== Rattus norvegicus Dhx33, ATP-dependent RNA helicase DHX33 ==

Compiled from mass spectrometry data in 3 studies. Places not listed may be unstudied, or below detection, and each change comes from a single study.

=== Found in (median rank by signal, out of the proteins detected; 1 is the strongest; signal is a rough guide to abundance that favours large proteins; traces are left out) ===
heart primordium | #2000 of 7200 (1 study)
primitive heart tube | #2700 of 7100 (1 study)
RCS cells | #2000 of 3400 (1 study)
INS-1E cells | #5700 of 10000 (1 study)

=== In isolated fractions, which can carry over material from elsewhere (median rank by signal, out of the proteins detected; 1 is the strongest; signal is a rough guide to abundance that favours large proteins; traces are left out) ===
INS-1E cells, nucleus | #1900 of 9300 (1 study)

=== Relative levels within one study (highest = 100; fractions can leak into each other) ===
fractions of INS-1E cells: nucleus 100, membranes 16, whole 13, cytoplasm 5

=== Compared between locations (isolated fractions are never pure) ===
Rattus norvegicus INS-1E cells; cytoplasm vs total lysate: 3.5x lower (n=3)
Rattus norvegicus INS-1E cells; nucleus vs total lysate: 7.6x higher (n=3)